**Equus caballus EEF1E1 – Eukaryotic translation elongation factor 1 epsilon 1**

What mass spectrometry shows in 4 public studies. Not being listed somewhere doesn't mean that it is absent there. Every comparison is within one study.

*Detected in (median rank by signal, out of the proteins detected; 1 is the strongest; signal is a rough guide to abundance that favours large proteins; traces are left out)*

myofibroblasts: rank 1200 of 3200 (1 study)
superficial digital flexor tendon: rank 1700 of 4600 (1 study)
right atrium: rank 1400 of 3000 (1 study)
deep digital flexor tendon: rank 1800 of 3900 (1 study)
articular cartilage: rank 1600 of 3000 (1 study)
left atrium: rank 1600 of 3100 (1 study)
common digital extensor tendon: rank 1900 of 3800 (1 study)
left ventricle: rank 1700 of 2700 (1 study)